Protein abundance in wild-type Saccharomyces cerevisiae (BY4742) grown in rich medium (1 to 236 of 2841)

Haploid laboratory yeast of the S288C-derived strain BY4742 was grown in glucose-rich YPD medium to mid-log phase. The cells were lysed by French press and the soluble whole-cell lysate was profiled. This strain served as the wild-type reference in a study of how yeast removes NAD caps from RNA.

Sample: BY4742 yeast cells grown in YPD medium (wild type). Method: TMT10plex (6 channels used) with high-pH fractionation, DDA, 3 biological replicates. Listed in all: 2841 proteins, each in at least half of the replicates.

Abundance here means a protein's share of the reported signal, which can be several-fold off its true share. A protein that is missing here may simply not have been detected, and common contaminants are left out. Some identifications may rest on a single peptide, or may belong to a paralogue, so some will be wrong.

PGK1 Phosphoglycerate kinase [P00560]; 1.1%
CDC19 Pyruvate kinase 1 [P00549]; 1%
ADH1 Alcohol dehydrogenase 1 [P00330]; 0.81%
EFT1 Elongation factor 2 [P32324]; 0.79%
ENO2 Enolase 2 [P00925]; 0.73%
TEF1 Elongation factor 1-alpha [P02994]; 0.7%
FAS2 Fatty acid synthase subunit alpha [P19097]; 0.69%
YEF3 Elongation factor 3A [P16521]; 0.63%
PDC1 Pyruvate decarboxylase isozyme 1 [P06169]; 0.62%
FAS1 Fatty acid synthase subunit beta [P07149]; 0.54%
ALA1 Alanine--tRNA ligase, mitochondrial [P40825]; 0.52%
ACC1 Acetyl-CoA carboxylase [Q00955]; 0.47%
MET6 5-methyltetrahydropteroyltriglutamate--homocysteine methyltransferase [P05694]; 0.47%
VMA1 V-type proton ATPase catalytic subunit A [P17255]; 0.46%
FBA1 Fructose-bisphosphate aldolase [P14540]; 0.45%
SSE1 Heat shock protein homolog SSE1 [P32589]; 0.43%
VAS1 Valine--tRNA ligase, mitochondrial [P07806]; 0.42%
ADE6 Phosphoribosylformylglycinamidine synthase [P38972]; 0.4%
RPL3 Large ribosomal subunit protein uL3 [P14126]; 0.4%
ENO1 Enolase 1 [P00924]; 0.39%
CDC60 Leucine--tRNA ligase, cytoplasmic [P26637]; 0.39%
URA2 Multifunctional protein URA2 [P07259]; 0.38%
ALD6 Magnesium-activated aldehyde dehydrogenase, cytosolic [P54115]; 0.37%
TIF1 ATP-dependent RNA helicase eIF4A [P10081]; 0.36%
ILS1 Isoleucine--tRNA ligase, cytoplasmic [P09436]; 0.36%
GPM1 Phosphoglycerate mutase 1 [P00950]; 0.34%
TKL1 Transketolase 1 [P23254]; 0.34%
HSP104 Heat shock protein 104 [P31539]; 0.32%
RPS3 Small ribosomal subunit protein uS3 [P05750]; 0.32%
THS1 Threonine--tRNA ligase, cytoplasmic [P04801]; 0.31%
RPG1 Eukaryotic translation initiation factor 3 subunit A [P38249]; 0.31%
GUA1 GMP synthase [glutamine-hydrolyzing] [P38625]; 0.31%
SAH1 Adenosylhomocysteinase [P39954]; 0.31%
YDR341C Arginine--tRNA ligase, cytoplasmic [Q05506]; 0.31%
TAL1 Transaldolase [P15019]; 0.31%
SES1 Serine--tRNA ligase, cytoplasmic [P07284]; 0.3%
YNL247W Cysteine--tRNA ligase [P53852]; 0.29%
RPP0 Large ribosomal subunit protein uL10 [P05317]; 0.29%
RNR4 Ribonucleoside-diphosphate reductase small chain 2 [P49723]; 0.29%
RPS4A Small ribosomal subunit protein eS4A [P0CX35]; 0.28%
PFK1 ATP-dependent 6-phosphofructokinase subunit alpha [P16861]; 0.28%
ADE57 Bifunctional purine biosynthetic protein ADE5,7 [P07244]; 0.28%
ASC1 Small ribosomal subunit protein RACK1 [P38011]; 0.28%
HXK2 Hexokinase-2 [P04807]; 0.27%
ACO1 Aconitate hydratase, mitochondrial [P19414]; 0.26%
SHM2 Serine hydroxymethyltransferase, cytosolic [P37291]; 0.26%
SCP160 Protein SCP160 [P06105]; 0.26%
GRS1 Glycine--tRNA ligase 1, mitochondrial [P38088]; 0.26%
PGI1 Glucose-6-phosphate isomerase [P12709]; 0.25%
GUS1 Glutamate--tRNA ligase, cytoplasmic [P46655]; 0.25%
CYS4 Cystathionine beta-synthase [P32582]; 0.25%
GDH1 NADP-specific glutamate dehydrogenase 1 [P07262]; 0.25%
STI1 Heat shock protein STI1 [P15705]; 0.25%
GLT1 Glutamate synthase [NADH] [Q12680]; 0.24%
LEU1 3-isopropylmalate dehydratase [P07264]; 0.24%
TMA19 Translationally-controlled tumor protein homolog [P35691]; 0.24%
CDC48 Cell division control protein 48 [P25694]; 0.24%
GLN4 Glutamine--tRNA ligase [P13188]; 0.24%
MES1 Methionine--tRNA ligase, cytoplasmic [P00958]; 0.24%
ILV5 Ketol-acid reductoisomerase, mitochondrial [P06168]; 0.23%
HOM6 Homoserine dehydrogenase [P31116]; 0.23%
GND1 6-phosphogluconate dehydrogenase, decarboxylating 1 [P38720]; 0.23%
VMA2 V-type proton ATPase subunit B [P16140]; 0.23%
EFB1 Elongation factor 1-beta [P32471]; 0.23%
RPL1A Large ribosomal subunit protein uL1A [P0CX43]; 0.23%
RPL10 Large ribosomal subunit protein uL16 [P41805]; 0.23%
PDI1 Protein disulfide-isomerase [P17967]; 0.22%
RPS5 Small ribosomal subunit protein uS7 [P26783]; 0.22%
APE2 Aminopeptidase 2, mitochondrial [P32454]; 0.22%
HSP60 Heat shock protein 60, mitochondrial [P19882]; 0.22%
RPL11A Large ribosomal subunit protein uL5A [P0C0W9]; 0.21%
ALD4 Potassium-activated aldehyde dehydrogenase, mitochondrial [P46367]; 0.21%
RPA190 DNA-directed RNA polymerase I subunit RPA190 [P10964]; 0.21%
ACT1 Actin [P60010]; 0.21%
NPT1 Nicotinate phosphoribosyltransferase [P39683]; 0.21%
SSC1 Import motor subunit, mitochondrial [P0CS90]; 0.21%
CRM1 Exportin-1 [P30822]; 0.21%
SEC53 Phosphomannomutase [P07283]; 0.2%
YHB1 Flavohemoprotein [P39676]; 0.2%
HXK1 Hexokinase-1 [P04806]; 0.2%
ILV3 Dihydroxy-acid dehydratase, mitochondrial [P39522]; 0.2%
TEF4 Elongation factor 1-gamma 2 [P36008]; 0.2%
RPS20 Small ribosomal subunit protein uS10 [P38701]; 0.2%
GPP1 Glycerol-1-phosphate phosphohydrolase 1 [P41277]; 0.2%
DED81 Asparagine--tRNA ligase, cytoplasmic [P38707]; 0.19%
DAK1 Dihydroxyacetone kinase 1 [P54838]; 0.19%
DPS1 Aspartate--tRNA ligase, cytoplasmic [P04802]; 0.19%
ADE17 Bifunctional purine biosynthesis protein ADE17 [P38009]; 0.19%
KAP123 Importin subunit beta-4 [P40069]; 0.19%
HIS4 Histidine biosynthesis trifunctional protein [P00815]; 0.19%
ADE12 Adenylosuccinate synthetase [P80210]; 0.19%
ERG13 Hydroxymethylglutaryl-CoA synthase [P54839]; 0.19%
RPL5 Large ribosomal subunit protein uL18 [P26321]; 0.19%
GPH1 Glycogen phosphorylase [P06738]; 0.19%
CHC1 Clathrin heavy chain [P22137]; 0.19%
RPS2 Small ribosomal subunit protein uS5 [P25443]; 0.19%
CLU1 Clustered mitochondria protein 1 [Q03690]; 0.19%
TPI1 Triosephosphate isomerase [P00942]; 0.19%
KRS1 Lysine--tRNA ligase, cytoplasmic [P15180]; 0.18%
UBA1 Ubiquitin-activating enzyme E1 1 [P22515]; 0.18%
IPP1 Inorganic pyrophosphatase [P00817]; 0.18%
RPS13 Small ribosomal subunit protein uS15 [P05756]; 0.18%
THR4 Threonine synthase [P16120]; 0.18%
RPS19B Small ribosomal subunit protein eS19B [P07281]; 0.18%
PFK2 ATP-dependent 6-phosphofructokinase subunit beta [P16862]; 0.18%
FRS1 Phenylalanine--tRNA ligase beta subunit [P15624]; 0.18%
ARC1 tRNA-aminoacylation cofactor ARC1 [P46672]; 0.18%
RRP5 rRNA biogenesis protein RRP5 [Q05022]; 0.18%
SUP45 Eukaryotic peptide chain release factor subunit 1 [P12385]; 0.18%
PAB1 Polyadenylate-binding protein, cytoplasmic and nuclear [P04147]; 0.18%
ASN1 Asparagine synthetase [glutamine-hydrolyzing] 1 [P49089]; 0.18%
BFR1 Nuclear segregation protein BFR1 [P38934]; 0.17%
PSA1 Mannose-1-phosphate guanyltransferase [P41940]; 0.17%
HIS7 Imidazole glycerol phosphate synthase hisHF [P33734]; 0.17%
ADH2 Alcohol dehydrogenase 2 [P00331]; 0.17%
NEW1 [NU+] prion formation protein 1 [Q08972]; 0.17%
NCL1 Multisite-specific tRNA:(cytosine-C(5))-methyltransferase [P38205]; 0.17%
SSA1 Heat shock protein SSA1 [P10591]; 0.17%
FRS2 Phenylalanine--tRNA ligase alpha subunit [P15625]; 0.17%
ADE13 Adenylosuccinate lyase [Q05911]; 0.17%
TYS1 Tyrosine--tRNA ligase, cytoplasmic [P36421]; 0.17%
ACH1 Acetyl-CoA hydrolase [P32316]; 0.17%
XRN1 5'-3' exoribonuclease 1 [P22147]; 0.17%
AAP1 Alanine/arginine aminopeptidase [P37898]; 0.16%
KAR2 Endoplasmic reticulum chaperone BiP [P16474]; 0.16%
RPL20A Large ribosomal subunit protein eL20A [P0CX23]; 0.16%
RPS6A Small ribosomal subunit protein eS6A [P0CX37]; 0.16%
HTS1 Histidine--tRNA ligase, mitochondrial [P07263]; 0.16%
RPS8A Small ribosomal subunit protein eS8A [P0CX39]; 0.16%
RPL12A Large ribosomal subunit protein uL11A [P0CX53]; 0.16%
VMA5 V-type proton ATPase subunit C [P31412]; 0.16%
ADE3 C-1-tetrahydrofolate synthase, cytoplasmic [P07245]; 0.16%
RNR2 Ribonucleoside-diphosphate reductase small chain 1 [P09938]; 0.16%
TDH3 Glyceraldehyde-3-phosphate dehydrogenase 3 [P00359]; 0.15%
RPS16A Small ribosomal subunit protein uS9A [P0CX51]; 0.15%
PYP1 Polyol phosphate phosphatase PYP1 [P53981]; 0.15%
POL30 Proliferating cell nuclear antigen [P15873]; 0.15%
RNA1 Ran GTPase-activating protein 1 [P11745]; 0.15%
GCD11 Eukaryotic translation initiation factor 2 subunit gamma [P32481]; 0.15%
PRO2 Gamma-glutamyl phosphate reductase [P54885]; 0.15%
RPN1 26S proteasome regulatory subunit RPN1 [P38764]; 0.15%
STM1 Suppressor protein STM1 [P39015]; 0.15%
SSA2 Heat shock protein SSA2 [P10592]; 0.15%
RPL16B Large ribosomal subunit protein uL13B [P26785]; 0.15%
PRT1 Eukaryotic translation initiation factor 3 subunit B [P06103]; 0.15%
RPL18A Large ribosomal subunit protein eL18A [P0CX49]; 0.15%
CPA2 Carbamoyl phosphate synthase arginine-specific large chain [P03965]; 0.15%
ZWF1 Glucose-6-phosphate 1-dehydrogenase [P11412]; 0.14%
RPL35A Large ribosomal subunit protein uL29A [P0CX84]; 0.14%
HOM2 Aspartate-semialdehyde dehydrogenase [P13663]; 0.14%
CDC37 Hsp90 co-chaperone Cdc37 [P06101]; 0.14%
DYS1 Deoxyhypusine synthase [P38791]; 0.14%
HSP26 Heat shock protein 26 [P15992]; 0.14%
YDL124W NADPH-dependent alpha-keto amide reductase [Q07551]; 0.14%
RPO21 DNA-directed RNA polymerase II subunit RPB1 [P04050]; 0.14%
TPM1 Tropomyosin-1 [P17536]; 0.14%
RPL21A Large ribosomal subunit protein eL21A [Q02753]; 0.14%
YRB1 Ran-specific GTPase-activating protein 1 [P41920]; 0.14%
DBP2 ATP-dependent RNA helicase DBP2 [P24783]; 0.14%
SAC6 Fimbrin [P32599]; 0.14%
CYS3 Cystathionine gamma-lyase [P31373]; 0.14%
BAT1 Branched-chain-amino-acid aminotransferase, mitochondrial [P38891]; 0.14%
GSH2 Glutathione synthetase GSH2 [Q08220]; 0.14%
CAR2 Ornithine aminotransferase [P07991]; 0.14%
ADH3 Alcohol dehydrogenase 3, mitochondrial [P07246]; 0.13%
APE3 Aminopeptidase Y [P37302]; 0.13%
MET17 Homocysteine/cysteine synthase [P06106]; 0.13%
ADE1 Phosphoribosylaminoimidazole-succinocarboxamide synthase [P27616]; 0.13%
ALD5 Aldehyde dehydrogenase 5, mitochondrial [P40047]; 0.13%
AAT2 Aspartate aminotransferase, cytoplasmic [P23542]; 0.13%
TDH1 Glyceraldehyde-3-phosphate dehydrogenase 1 [P00360]; 0.13%
SEC21 Coatomer subunit gamma [P32074]; 0.13%
ERG6 Sterol 24-C-methyltransferase ERG6 [P25087]; 0.13%
RPS11A Small ribosomal subunit protein uS17A [P0CX47]; 0.13%
VMA4 V-type proton ATPase subunit E [P22203]; 0.13%
AHP1 Peroxiredoxin AHP1 [P38013]; 0.13%
ACS2 Acetyl-coenzyme A synthetase 2 [P52910]; 0.13%
HYP2 Eukaryotic translation initiation factor 5A-1 [P23301]; 0.13%
SSE2 Heat shock protein homolog SSE2 [P32590]; 0.13%
RPL2A Large ribosomal subunit protein uL2A [P0CX45]; 0.13%
URA1 Dihydroorotate dehydrogenase (fumarate) [P28272]; 0.13%
RPL30 Large ribosomal subunit protein eL30 [P14120]; 0.13%
CDC3 Cell division control protein 3 [P32457]; 0.12%
NAT1 N-terminal acetyltransferase A complex subunit NAT1 [P12945]; 0.12%
COP1 Coatomer subunit alpha [P53622]; 0.12%
RPS17A Small ribosomal subunit protein eS17A [P02407]; 0.12%
DUR1,2 Urea amidolyase [P32528]; 0.12%
SSZ1 Ribosome-associated complex subunit SSZ1 [P38788]; 0.12%
SEC31 Protein transport protein SEC31 [P38968]; 0.12%
SHM1 Serine hydroxymethyltransferase, mitochondrial [P37292]; 0.12%
YRA1 RNA annealing protein YRA1 [Q12159]; 0.12%
URA7 CTP synthase 1 [P28274]; 0.12%
RPL25 Large ribosomal subunit protein uL23 [P04456]; 0.12%
PMI40 Mannose-6-phosphate isomerase [P29952]; 0.12%
FRD1 Fumarate reductase 1 [P32614]; 0.12%
DUG1 Cys-Gly metallodipeptidase DUG1 [P43616]; 0.12%
UGP1 UTP--glucose-1-phosphate uridylyltransferase [P32861]; 0.12%
MLS1 Malate synthase 1 [P30952]; 0.12%
ARO8 Aromatic/aminoadipate aminotransferase 1 [P53090]; 0.12%
ARO2 Chorismate synthase ARO2 [P28777]; 0.12%
RPL13B Large ribosomal subunit protein eL13B [P40212]; 0.12%
CIT1 Citrate synthase, mitochondrial [P00890]; 0.12%
PUS1 tRNA pseudouridine synthase 1 [Q12211]; 0.12%
RPL6A Large ribosomal subunit protein eL6A [Q02326]; 0.12%
OYE2 NADPH dehydrogenase 2 [Q03558]; 0.12%
RPS24A Small ribosomal subunit protein eS24A [P0CX31]; 0.12%
TRP5 Tryptophan synthase [P00931]; 0.12%
ZUO1 Zuotin [P32527]; 0.12%
PRD1 Saccharolysin [P25375]; 0.11%
GDH2 NAD-specific glutamate dehydrogenase [P33327]; 0.11%
SPT6 Transcription elongation factor SPT6 [P23615]; 0.11%
SUI2 Eukaryotic translation initiation factor 2 subunit alpha [P20459]; 0.11%
ERG20 Farnesyl pyrophosphate synthase [P08524]; 0.11%
ATP1 ATP synthase subunit alpha, mitochondrial [P07251]; 0.11%
RPS14B Small ribosomal subunit protein uS11B [P39516]; 0.11%
ARA1 D-arabinose dehydrogenase [NAD(P)+] heavy chain [P38115]; 0.11%
PUS7 Multisubstrate pseudouridine synthase 7 [Q08647]; 0.11%
NIP1 Eukaryotic translation initiation factor 3 subunit C [P32497]; 0.11%
LSC2 Succinate--CoA ligase [ADP-forming] subunit beta, mitochondrial [P53312]; 0.11%
YOL098C Uncharacterized protein YOL098C [Q12496]; 0.11%
YHR020W Putative proline--tRNA ligase YHR020W [P38708]; 0.11%
RPL43A Large ribosomal subunit protein eL43A [P0CX25]; 0.11%
SEC26 Coatomer subunit beta [P41810]; 0.11%
OLA1 Obg-like ATPase 1 [P38219]; 0.11%
RPS7A Small ribosomal subunit protein eS7A [P26786]; 0.11%
ADO1 Adenosine kinase [P47143]; 0.11%
EMW1 Essential for maintenance of the cell wall protein 1 [P42842]; 0.11%
RKI1 Ribose-5-phosphate isomerase [Q12189]; 0.11%
RPN2 26S proteasome regulatory subunit RPN2 [P32565]; 0.11%
STO1 Nuclear cap-binding protein complex subunit 1 [P34160]; 0.11%
PNC1 Nicotinamidase [P53184]; 0.1%
TIF3 Eukaryotic translation initiation factor 4B [P34167]; 0.1%
ADE4 Amidophosphoribosyltransferase [P04046]; 0.1%
TSA1 Peroxiredoxin TSA1 [P34760]; 0.1%
ARG4 Argininosuccinate lyase [P04076]; 0.1%
CCT2 T-complex protein 1 subunit beta [P39076]; 0.1%

Glycolytic and fermentative enzymes such as phosphoglycerate kinase, pyruvate kinase, alcohol dehydrogenase 1, enolase and pyruvate decarboxylase rank near the top. This is typical of yeast fermenting glucose. Translation elongation factors, fatty acid synthase and many aminoacyl-tRNA synthetases are also among the most abundant proteins.